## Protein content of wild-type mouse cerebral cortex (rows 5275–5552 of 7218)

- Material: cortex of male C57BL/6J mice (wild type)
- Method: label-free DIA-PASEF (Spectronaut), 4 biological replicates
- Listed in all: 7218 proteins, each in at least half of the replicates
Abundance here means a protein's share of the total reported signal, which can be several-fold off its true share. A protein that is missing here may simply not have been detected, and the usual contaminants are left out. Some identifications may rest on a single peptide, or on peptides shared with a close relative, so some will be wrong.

5275. Abcb6 – ATP-binding cassette sub-family B member 6  17 ppm
5276. Cep41 – Centrosomal protein of 41 kDa  17 ppm
5277. Cbll1 – E3 ubiquitin-protein ligase Hakai  17 ppm, found in 3 of 4
5278. Tbc1d5 – TBC1 domain family member 5  17 ppm
5279. Chga – Chromogranin-A  17 ppm
5280. Tmed8 – Protein TMED8  17 ppm
5281. Eogt – EGF domain-specific O-linked N-acetylglucosamine transferase  17 ppm
5282. Uvrag – UV radiation resistance-associated protein  17 ppm
5283. Kcne5 – Potassium voltage-gated channel subfamily E regulatory beta subunit 5  17 ppm
5284. Lrtm2 – Leucine-rich repeat and transmembrane domain-containing protein 2  17 ppm
5285. Cdc23 – Cell division cycle protein 23 homolog  17 ppm
5286. Phlpp1 – PH domain leucine-rich repeat-containing protein phosphatase 1  17 ppm
5287. Golt1b – Vesicle transport protein GOT1B  17 ppm
5288. Zyg11b – Protein zyg-11 homolog B  17 ppm
5289. Rp2 – Protein XRP2  17 ppm
5290. Cul7 – Cullin-7  17 ppm, found in 3 of 4
5291. Csnk1g3 – Casein kinase I isoform gamma-3  17 ppm
5292. Tubgcp4 – Gamma-tubulin complex component 4  17 ppm
5293. Med29 – Mediator of RNA polymerase II transcription subunit 29  17 ppm, found in 3 of 4
5294. Ip6k1 – Inositol hexakisphosphate kinase 1  17 ppm
5295. Ydjc – Carbohydrate deacetylase  17 ppm
5296. Lias – Lipoyl synthase, mitochondrial  17 ppm
5297. Smpdl3b – Acid sphingomyelinase-like phosphodiesterase 3b  17 ppm
5298. Usf1 – Upstream stimulatory factor 1  17 ppm
5299. Luzp1 – Leucine zipper protein 1  17 ppm
5300. Trak1 – Trafficking kinesin-binding protein 1  17 ppm
5301. Tyw3 – tRNA wybutosine-synthesizing protein 3 homolog  17 ppm
5302. Galnt1 – Polypeptide N-acetylgalactosaminyltransferase 1  17 ppm, found in 3 of 4
5303. Agps – Alkyldihydroxyacetonephosphate synthase, peroxisomal  17 ppm
5304. Tbk1 – Serine/threonine-protein kinase TBK1  17 ppm
5305. Xrn1 – Isoform of P97789, 5'-3' exoribonuclease 1  17 ppm
5306. Ppp1r16a – Protein phosphatase 1 regulatory subunit 16A  17 ppm
5307. Rfk – Riboflavin kinase  17 ppm
5308. Parva – Alpha-parvin  17 ppm
5309. Creld2 – Protein disulfide isomerase Creld2  17 ppm
5310. Mycbp2 – E3 ubiquitin-protein ligase MYCBP2  17 ppm
5311. Nasp – Nuclear autoantigenic sperm protein  17 ppm
5312. Decr2 – Peroxisomal 2,4-dienoyl-CoA reductase [(3E)-enoyl-CoA-producing]  17 ppm
5313. Htr1a – 5-hydroxytryptamine receptor 1A  17 ppm
5314. Cnot4 – CCR4-NOT transcription complex subunit 4  17 ppm
5315. Gbp3 – Guanylate-binding protein 3  17 ppm, found in 3 of 4
5316. Fbxl17 – F-box/LRR-repeat protein 17  17 ppm
5317. Esam – Endothelial cell-selective adhesion molecule  17 ppm
5318. Slco3a1 – Solute carrier organic anion transporter family member 3A1  17 ppm
5319. Mettl16 – RNA N(6)-adenosine-methyltransferase METTL16  17 ppm
5320. Irf2bp2 – Interferon regulatory factor 2-binding protein 2  17 ppm
5321. Cog3 – Isoform of Q8CI04, Conserved oligomeric Golgi complex subunit 3  16 ppm, found in 3 of 4
5322. Frmd5 – FERM domain-containing protein 5  16 ppm
5323. Stat3 – Signal transducer and activator of transcription 3  16 ppm
5324. Fry – Protein furry homolog  16 ppm
5325. Tbc1d9b – TBC1 domain family member 9B  16 ppm
5326. Amfr – E3 ubiquitin-protein ligase AMFR  16 ppm
5327. Nup153 – Nuclear pore complex protein Nup153  16 ppm
5328. Spata2 – Spermatogenesis-associated protein 2  16 ppm
5329. Rps6ka1 – Ribosomal protein S6 kinase alpha-1  16 ppm
5330. Tgfb1i1 – Transforming growth factor beta-1-induced transcript 1 protein  16 ppm
5331. Ggact – Gamma-glutamylaminecyclotransferase  16 ppm
5332. Cog2 – Conserved oligomeric Golgi complex subunit 2  16 ppm
5333. Tmem143 – Transmembrane protein 143  16 ppm
5334. Ppp1r12b – Protein phosphatase 1 regulatory subunit 12B  16 ppm
5335. Cyb561 – Transmembrane ascorbate-dependent reductase CYB561  16 ppm, found in 3 of 4
5336. Stau1 – Isoform of Q9Z108, Double-stranded RNA-binding protein Staufen homolog 1  16 ppm
5337. Slco1c1 – Solute carrier organic anion transporter family member 1C1  16 ppm
5338. Sf3a3 – Splicing factor 3A subunit 3  16 ppm
5339. Htatip2 – Protein HTATIP2  16 ppm
5340. Nudt12 – NAD-capped RNA hydrolase NUDT12  16 ppm
5341. Cdkn1b – Cyclin-dependent kinase inhibitor 1B  16 ppm
5342. Lemd2 – LEM domain-containing protein 2  16 ppm
5343. Stx18 – Syntaxin-18  16 ppm
5344. Chmp1b2 – Charged multivesicular body protein 1B2  16 ppm
5345. Dut – Deoxyuridine 5'-triphosphate nucleotidohydrolase  16 ppm
5346. Stard3 – StAR-related lipid transfer protein 3  16 ppm, found in 3 of 4
5347. Zmynd8 – Isoform of A2A484, Zinc finger, MYND-type-containing 8  16 ppm
5348. Dpy19l3 – Protein C-mannosyl-transferase DPY19L3  16 ppm
5349. Nfic – Nuclear factor 1 C-type  16 ppm, found in 3 of 4
5350. Rasgef1a – Isoform of A0A0N4SVR5, RasGEF domain family, member 1A  16 ppm
5351. Qtrt1 – Queuine tRNA-ribosyltransferase catalytic subunit 1  16 ppm
5352. Smg5 – Nonsense-mediated mRNA decay factor SMG5  16 ppm
5353. Cog5 – Conserved oligomeric Golgi complex subunit 5  16 ppm
5354. Mlst8 – Target of rapamycin complex subunit LST8  16 ppm
5355. Q9D7E4 – UPF0449 protein C19orf25 homolog  16 ppm
5356. Taf12 – Transcription initiation factor TFIID subunit 12  16 ppm, found in 3 of 4
5357. Mpped2 – Metallophosphoesterase MPPED2  16 ppm
5358. Fads2 – Acyl-CoA 6-desaturase  16 ppm
5359. Trip11 – Thyroid hormone receptor interactor 11  16 ppm
5360. Alg12 – Dol-P-Man:Man(7)GlcNAc(2)-PP-Dol alpha-1,6-mannosyltransferase  16 ppm
5361. Acot8 – Acyl-coenzyme A thioesterase 8  16 ppm
5362. Soat1 – Sterol O-acyltransferase 1  16 ppm
5363. Snn – Stannin  16 ppm
5364. Morf4l1 – Mortality factor 4-like protein 1  16 ppm
5365. Prpf3 – U4/U6 small nuclear ribonucleoprotein Prp3  16 ppm
5366. Pex6 – Peroxisomal ATPase PEX6  16 ppm
5367. Smg9 – Nonsense-mediated mRNA decay factor SMG9  16 ppm
5368. Dohh – Deoxyhypusine hydroxylase  16 ppm
5369. Nhlrc3 – NHL repeat-containing protein 3  16 ppm
5370. Maea – E3 ubiquitin-protein transferase MAEA  16 ppm
5371. Fem1b – Protein fem-1 homolog B  16 ppm
5372. Nup98 – Isoform of Q6PFD9, Nuclear pore complex protein Nup98-Nup96  16 ppm
5373. Ca1 – Carbonic anhydrase 1  16 ppm
5374. Rabepk – Rab9 effector protein with kelch motifs  16 ppm
5375. Smad2 – Mothers against decapentaplegic homolog 2  16 ppm
5376. Nprl2 – GATOR1 complex protein NPRL2  16 ppm
5377. Clcn4 – H(+)/Cl(-) exchange transporter 4  16 ppm
5378. Mospd2 – Motile sperm domain-containing protein 2  16 ppm
5379. Rftn1 – Raftlin  16 ppm
5380. Cdadc1 – Cytidine and dCMP deaminase domain-containing protein 1  16 ppm
5381. Dbr1 – Lariat debranching enzyme  16 ppm
5382. Ube2g2 – Ubiquitin-conjugating enzyme E2 G2  16 ppm
5383. Cpsf3 – Cleavage and polyadenylation specificity factor subunit 3  16 ppm
5384. Lrrc49 – Leucine-rich repeat-containing protein 49  16 ppm
5385. Itgam – Isoform of P05555, Integrin alpha-M  16 ppm
5386. Disp2 – Protein dispatched homolog 2  16 ppm
5387. Omp – Olfactory marker protein  16 ppm, found in 3 of 4
5388. Glmn – Glomulin  16 ppm
5389. Znf330 – Zinc finger protein 330  16 ppm
5390. Mrps26 – Small ribosomal subunit protein mS26  16 ppm
5391. Ccnk – Cyclin-K  16 ppm
5392. Cnpy4 – Protein canopy homolog 4  16 ppm
5393. Rras – Ras-related protein R-Ras  16 ppm
5394. Osbpl3 – Isoform of Q9DBS9, Oxysterol-binding protein  16 ppm
5395. Nelfe – Negative elongation factor E  16 ppm, found in 3 of 4
5396. Mrps15 – Small ribosomal subunit protein uS15m  16 ppm
5397. Frmd8 – FERM domain-containing protein 8  16 ppm
5398. Zmym3 – Zinc finger MYM-type protein 3  16 ppm
5399. Akap6 – A kinase (PRKA) anchor protein 6  16 ppm
5400. Tfcp2 – Alpha-globin transcription factor CP2  16 ppm
5401. Apoh – Beta-2-glycoprotein 1  16 ppm
5402. Ptpn4 – Tyrosine-protein phosphatase non-receptor type 4  16 ppm
5403. Sun2 – SUN domain-containing protein 2  16 ppm
5404. Mapk14 – Mitogen-activated protein kinase 14  16 ppm
5405. Zcchc18 – Zinc finger CCHC domain-containing protein 18  16 ppm
5406. Akt1s1 – Proline-rich AKT1 substrate 1  16 ppm
5407. Smchd1 – Structural maintenance of chromosomes flexible hinge domain-containing protein 1  16 ppm
5408. Bltp2 – Bridge-like lipid transfer protein family member 2  16 ppm
5409. Tspan13 – Tetraspanin-13  16 ppm
5410. Rnf170 – E3 ubiquitin-protein ligase RNF170  16 ppm
5411. Yjefn3 – YjeF N-terminal domain-containing protein 3  16 ppm
5412. Dhx38 – DEAH (Asp-Glu-Ala-His) box polypeptide 38  16 ppm
5413. Unc5a – Netrin receptor UNC5A  16 ppm
5414. Nrp2 – Neuropilin-2  16 ppm
5415. Map3k10 – Mitogen-activated protein kinase kinase kinase 10  16 ppm
5416. Cmtm6 – CKLF-like MARVEL transmembrane domain-containing protein 6  16 ppm
5417. Parp1 – Poly [ADP-ribose] polymerase 1  16 ppm
5418. Crot – Peroxisomal carnitine O-octanoyltransferase  16 ppm
5419. Rem2 – GTP-binding protein REM 2  16 ppm
5420. Rbm10 – RNA-binding protein 10  16 ppm
5421. Cpd – Carboxypeptidase D  16 ppm
5422. Klhl3 – Kelch-like protein 3  16 ppm
5423. Ehmt2 – Histone-lysine N-methyltransferase EHMT2  16 ppm
5424. Bbs4 – BBSome complex member BBS4  16 ppm
5425. Jmy – Isoform of Q9QXM1, Junction-mediating and -regulatory protein  16 ppm
5426. Camsap1 – Isoform of A2AHC3, Calmodulin-regulated spectrin-associated protein 1  16 ppm
5427. Cldn10 – Claudin-10  16 ppm
5428. Ldah – Lipid droplet-associated hydrolase  16 ppm
5429. Mrps7 – Small ribosomal subunit protein uS7m  16 ppm
5430. Tspyl4 – Testis-specific Y-encoded-like protein 4  16 ppm
5431. Itga6 – Integrin alpha-6  16 ppm
5432. Cracr2a – EF-hand calcium-binding domain-containing protein 4B  16 ppm
5433. Nrip3 – Nuclear receptor-interacting protein 3  16 ppm
5434. Sigmar1 – Sigma non-opioid intracellular receptor 1  16 ppm
5435. Cnnm4 – Metal transporter CNNM4  16 ppm
5436. Mob1b/Mob1a – MOB kinase activator 1B  16 ppm
5437. Cptp – Ceramide-1-phosphate transfer protein  16 ppm
5438. Uqcc4 – Ubiquinol-cytochrome c reductase complex assembly factor 4  16 ppm
5439. Ugt8 – 2-hydroxyacylsphingosine 1-beta-galactosyltransferase  16 ppm
5440. Tnfaip8l2 – Tumor necrosis factor alpha-induced protein 8-like protein 2  16 ppm
5441. Mtmr6 – Phosphatidylinositol-3,5-bisphosphate 3-phosphatase MTMR6  16 ppm
5442. Exosc5 – Exosome complex component RRP46  16 ppm
5443. Eif3h – Eukaryotic translation initiation factor 3 subunit H  16 ppm
5444. Dr1 – Protein Dr1  16 ppm
5445. Smndc1 – Survival of motor neuron-related-splicing factor 30  16 ppm
5446. Ctdp1 – RNA polymerase II subunit A C-terminal domain phosphatase  16 ppm
5447. Matk – Megakaryocyte-associated tyrosine-protein kinase  16 ppm
5448. Samd14 – Sterile alpha motif domain-containing protein 14  16 ppm
5449. Sirt3 – NAD-dependent protein deacetylase sirtuin-3  16 ppm
5450. Tp53bp1 – TP53-binding protein 1  16 ppm
5451. Rabep2 – Rab GTPase-binding effector protein 2  16 ppm
5452. Mrpl2 – Large ribosomal subunit protein uL2m  16 ppm
5453. Fdx1 – Adrenodoxin, mitochondrial  16 ppm, found in 3 of 4
5454. Mrps6 – Small ribosomal subunit protein bS6m  16 ppm
5455. Chchd4 – Mitochondrial intermembrane space import and assembly protein 40  16 ppm
5456. Dpp4 – Dipeptidyl peptidase 4  16 ppm, found in 2 of 4
5457. Sike1 – Suppressor of IKBKE 1  16 ppm
5458. Kank3 – KN motif and ankyrin repeat domain-containing protein 3  16 ppm
5459. Gabra5 – Gamma-aminobutyric acid receptor subunit alpha-5  16 ppm
5460. Srgap1 – SLIT-ROBO Rho GTPase-activating protein 1  16 ppm
5461. Alkbh5 – RNA demethylase ALKBH5  16 ppm
5462. Commd8 – COMM domain-containing protein 8  16 ppm
5463. Gpld1 – Isoform of O70362, Glycosylphosphatidylinositol specific phospholipase D1  16 ppm
5464. Fmod – Fibromodulin  16 ppm
5465. Nup54 – Nuclear pore complex protein Nup54  16 ppm
5466. Atp2a3 – Sarcoplasmic/endoplasmic reticulum calcium ATPase 3  16 ppm, found in 3 of 4
5467. Impdh1 – Inosine-5'-monophosphate dehydrogenase 1  16 ppm
5468. Rnf123 – E3 ubiquitin-protein ligase RNF123  16 ppm
5469. Heph – Hephaestin  16 ppm
5470. Mylk – Myosin light chain kinase, smooth muscle  16 ppm
5471. Mrpl46 – Large ribosomal subunit protein mL46  16 ppm
5472. Crlf3 – Cytokine receptor-like factor 3  16 ppm
5473. Pold1 – DNA polymerase delta catalytic subunit  16 ppm, found in 3 of 4
5474. Adprm – Manganese-dependent ADP-ribose/CDP-alcohol diphosphatase  16 ppm
5475. Ptprf – Receptor-type tyrosine-protein phosphatase F  16 ppm
5476. Supt6h – Transcription elongation factor SPT6  16 ppm
5477. Rnf150 – RING finger protein 150  16 ppm
5478. Ash2l – Set1/Ash2 histone methyltransferase complex subunit ASH2  16 ppm
5479. Nsg1 – Neuronal vesicle trafficking-associated protein 1  16 ppm, found in 3 of 4
5480. Ids – Iduronate 2-sulfatase  16 ppm
5481. Fyttd1 – UAP56-interacting factor  16 ppm, found in 3 of 4
5482. Slc25a42 – Mitochondrial coenzyme A transporter SLC25A42  16 ppm
5483. Hacl1 – 2-hydroxyacyl-CoA lyase 1  16 ppm, found in 3 of 4
5484. Spast – Spastin  16 ppm
5485. Ccdc90b – Coiled-coil domain-containing protein 90B, mitochondrial  16 ppm
5486. Ctif – Isoform of Q6PEE2, CBP80/20-dependent translation initiation factor  16 ppm
5487. Ppp1r3d – Protein phosphatase 1 regulatory subunit  16 ppm
5488. Srsf2 – Serine/arginine-rich splicing factor 2  16 ppm
5489. Mctp1 – Multiple C2 and transmembrane domain-containing protein 1  16 ppm
5490. Ddx23 – DEAD (Asp-Glu-Ala-Asp) box polypeptide 23  16 ppm
5491. Scamp2 – Secretory carrier-associated membrane protein 2  16 ppm
5492. Bcas2 – Pre-mRNA-splicing factor SPF27  16 ppm
5493. Rabl2 – Rab-like protein 2A  16 ppm, found in 3 of 4
5494. Flnc – Filamin-C  16 ppm
5495. Pds5b – Sister chromatid cohesion protein PDS5 homolog B  16 ppm
5496. Prpf38a – Pre-mRNA-splicing factor 38A  15 ppm
5497. Nup214 – Nuclear pore complex protein Nup214  15 ppm
5498. Lrp11 – Low-density lipoprotein receptor-related protein 11  15 ppm
5499. Mtpap – Poly(A) RNA polymerase, mitochondrial  15 ppm
5500. Fsd1l – FSD1-like protein  15 ppm
5501. Napepld – N-acyl-phosphatidylethanolamine-hydrolyzing phospholipase D  15 ppm
5502. Mon1a – Vacuolar fusion protein MON1 homolog A  15 ppm
5503. Slitrk3 – SLIT and NTRK-like protein 3  15 ppm
5504. Znfx1 – NFX1-type zinc finger-containing protein 1  15 ppm
5505. Armcx2 – Armadillo repeat-containing X-linked protein 2  15 ppm
5506. Mybbp1a – Myb-binding protein 1A  15 ppm
5507. Grip2 – Glutamate receptor-interacting protein 2  15 ppm
5508. Asphd1 – Aspartate beta-hydroxylase domain-containing protein 1  15 ppm
5509. Slc25a24 – Mitochondrial adenyl nucleotide antiporter SLC25A24  15 ppm
5510. Grm8 – Metabotropic glutamate receptor 8  15 ppm
5511. Bloc1s2 – Biogenesis of lysosome-related organelles complex 1 subunit 2  15 ppm, found in 3 of 4
5512. F13a1 – Coagulation factor XIII A chain  15 ppm
5513. Eeig2 – EEIG family member 2  15 ppm, found in 3 of 4
5514. Cobll1 – Cordon-bleu protein-like 1  15 ppm
5515. Bloc1s3 – Biogenesis of lysosome-related organelles complex 1 subunit 3  15 ppm
5516. Tom1l1 – TOM1-like protein 1  15 ppm
5517. Matn4 – Matrilin-4  15 ppm
5518. Vps37b – Vacuolar protein sorting-associated protein 37B  15 ppm
5519. Mta1 – Metastasis-associated protein MTA1  15 ppm
5520. Abcb9 – ABC-type oligopeptide transporter ABCB9  15 ppm
5521. Fbxl20 – F-box/LRR-repeat protein 20  15 ppm
5522. Atf2 – Cyclic AMP-dependent transcription factor ATF-2  15 ppm
5523. Gopc – Golgi-associated PDZ and coiled-coil motif-containing protein  15 ppm
5524. Cerk – Ceramide kinase  15 ppm
5525. Unc119b – Protein unc-119 homolog B  15 ppm
5526. Nt5c1a – Cytosolic 5'-nucleotidase 1A  15 ppm
5527. Ints1 – Integrator complex subunit 1  15 ppm
5528. Lama4 – Laminin subunit alpha-4  15 ppm
5529. Pnck – Calcium/calmodulin-dependent protein kinase type 1B  15 ppm
5530. Zkscan16 – Zinc finger with KRAB and SCAN domains 16  15 ppm
5531. Mto1 – 5-taurinomethyluridine-[tRNA] synthase subunit MTO1, mitochondrial  15 ppm
5532. Pdyn – Isoform of O35417, Preprodynorphin  15 ppm
5533. Tex10 – Testis-expressed protein 10  15 ppm
5534. Kcnd1 – A-type voltage-gated potassium channel KCND1  15 ppm
5535. Ipo13 – Importin-13  15 ppm
5536. Chn2 – Isoform of Q80XD1, Chimaerin  15 ppm
5537. Nf2 – Merlin  15 ppm, found in 3 of 4
5538. Ddn – Dendrin  15 ppm
5539. Coq10a – Isoform of E9Q3H6, Coenzyme Q10A  15 ppm
5540. Sdhaf2 – Succinate dehydrogenase assembly factor 2, mitochondrial  15 ppm
5541. Mrps33 – Small ribosomal subunit protein mS33  15 ppm
5542. Fam8a1 – Family with sequence similarity 8, member A1  15 ppm
5543. Ccdc97 – Coiled-coil domain-containing protein 97  15 ppm
5544. Pcbp4 – Poly(rC)-binding protein 4  15 ppm
5545. Necap2 – Adaptin ear-binding coat-associated protein 2  15 ppm
5546. Pag1 – Phosphoprotein associated with glycosphingolipid-enriched microdomains 1  15 ppm
5547. Pelo – Protein pelota homolog  15 ppm
5548. Vars2 – Valine--tRNA ligase, mitochondrial  15 ppm
5549. Trafd1 – TRAF-type zinc finger domain-containing protein 1  15 ppm
5550. Stx3 – Syntaxin-3  15 ppm
5551. Cpsf1 – Cleavage and polyadenylation specificity factor subunit 1  15 ppm
5552. Tbc1d4 – TBC1 domain family member 4  15 ppm